# Drosophila melanogaster Nop60B, H/ACA ribonucleoprotein complex subunit 4

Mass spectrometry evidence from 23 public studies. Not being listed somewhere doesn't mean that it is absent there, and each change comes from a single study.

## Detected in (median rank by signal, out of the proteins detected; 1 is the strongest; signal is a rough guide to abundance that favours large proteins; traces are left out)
- S2 cells  #270 of 1400 (1 study)
- S2 cells (Drosophila melanogaster with Cricket paralysis virus)  #280 of 1400 (1 study)
- S2R+ cells  #720 of 4200 (1 study)
- preblastoderm embryo extract  #820 of 2500 (1 study)
- prepupa  #1400 of 6900 (1 study)
- male accessory gland  #730 of 1600 (1 study)
- whole body  #1300 of 4900 (2 studies, 760 to 1800)
- larva  #1400 of 5100 (2 studies, 1300 to 1400)
- midgut  #870 of 1900 (2 studies, 780 to 950)
- embryo  #860 of 1600 (1 study)
- head  #2000 of 5300 (3 studies, 1600 to 2300)
- testis  #2200 of 5700 (1 study)

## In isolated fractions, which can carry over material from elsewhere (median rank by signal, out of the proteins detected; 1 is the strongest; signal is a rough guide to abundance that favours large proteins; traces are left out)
- Kc167 cells, nucleus  #91 of 3600 (1 study)
- embryo, nucleus  #170 of 3600 (1 study)
- L2-4 cells, final pellet  #170 of 3300 (1 study)
- ovarian somatic cells, chromatin  #83 of 690 (1 study)
- L2-4 cells, chromatin  #440 of 3400 (1 study)
- L2-4 cells, soluble nuclear extract  #750 of 3800 (1 study)
- L2-4 cells, membranes  #880 of 3900 (1 study)

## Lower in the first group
- fat body of third instar Drosophila melanogaster larvae; POLγ exonuclease-deficient mtDNA mutator vs tamas wild-type control: 1.7× (n=4)

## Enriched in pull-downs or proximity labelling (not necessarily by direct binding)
- NeutrAvidin pull-downs of biotinylated proteins from fat body of Drosophila melanogaster larvae 0 h after wing imaginal disc ablation; cytosolic V5-TurboID vs lacZ without TurboID: 4.9× (n=3)
- oligo-dT polyA+ RNA pull-downs from Drosophila S2 cells; UV crosslinked vs non-crosslinked: 5.4× (n=3)
- oligo-dT polyA+ RNA pull-downs from Drosophila S2 cells; formaldehyde crosslinked vs non-crosslinked: 11× (n=3)
- nucleic acid affinity pull-downs from lysates of whole Drosophila melanogaster flies; double-stranded ISD vs single-stranded ISD DNA: 4.9× (n=3)
- anti-HA pull-downs from wing imaginal discs of third-instar Drosophila melanogaster larvae; SmD3::HA pull-down vs no-tag control: 2.6× (n=4)

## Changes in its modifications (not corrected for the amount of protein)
- K14 SUMOylation (diGly remnant on lysine) (O44081): ovaries of adult Drosophila melanogaster, Ni-affinity purified and K-GG enriched; 6xHis-SUMO-TR pull-down vs wild-type control pull-down: quantified only in His-SUMO (n=3)
- K16 SUMOylation (diGly remnant on lysine) (O44081): ovaries of adult Drosophila melanogaster, Ni-affinity purified and K-GG enriched; 6xHis-SUMO-TR pull-down vs wild-type control pull-down: 710× higher (n=3)
- K41 SUMOylation (diGly remnant on lysine) (O44081): ovaries of adult Drosophila melanogaster, Ni-affinity purified and K-GG enriched; 6xHis-SUMO-TR pull-down vs wild-type control pull-down: quantified only in His-SUMO (n=3)